# Dscaml1 – Cell adhesion molecule DSCAML1 in Mus musculus [Q4VA61]

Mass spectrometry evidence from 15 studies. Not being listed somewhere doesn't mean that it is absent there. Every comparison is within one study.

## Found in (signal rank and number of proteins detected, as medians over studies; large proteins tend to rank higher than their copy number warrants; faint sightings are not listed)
  cardiomyocytes; no. 540 of 910 (1 study)
  cortical GFP-negative cells; no. 1900 of 3200 (1 study)
  hippocampus; no. 3900 of 7500 (2 studies, 3100 to 4700)
  striatum; no. 4100 of 7800 (3 studies, 250 to 6100)
  liver; no. 5100 of 11000 (1 study)
  cerebral cortex; no. 4600 of 8600 (1 study)
  brain; no. 5200 of 9400 (3 studies, 780 to 6100)
  hippocampal neurons; no. 5100 of 8000 (1 study)
  kidney; no. 7100 of 11000 (1 study)

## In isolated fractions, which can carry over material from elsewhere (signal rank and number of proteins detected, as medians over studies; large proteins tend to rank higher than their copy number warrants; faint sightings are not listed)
  hepatic stellate cells, cytosol; no. 310 of 3100 (1 study)
  striatum, synaptosomes; no. 520 of 7800 (1 study)

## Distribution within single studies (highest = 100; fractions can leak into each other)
  liver 100, brain 89, kidney 38

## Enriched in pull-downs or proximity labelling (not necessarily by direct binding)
  biotinylated proteins captured from hippocampal CA1 pyramidal neurons of mice; PSD95 intrabody-TurboID vs control TurboID, wild-type mice, 6 months: 2.6x (n=4)
  biotinylated proteins captured from hippocampal CA1 pyramidal neurons of mice; PSD95 intrabody-TurboID vs control TurboID, AppNL-G-F mice, 6 months: 2.4x (n=4)

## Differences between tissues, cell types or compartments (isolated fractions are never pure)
  Mus musculus; kidney vs brain: 2.4x lower (n=2)
  Mus musculus T-cell blasts; TIS vs parental cell lysate: quantified only in CD8 TIS (n=3)

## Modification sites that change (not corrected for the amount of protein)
  S1872 phosphorylation (Q4VA61): hippocampus of adult male C57BL/6N mice; pilocarpine-induced status epilepticus vs mock treatment, both 4 h after, diazepam given to both: 1.4x lower (n=4)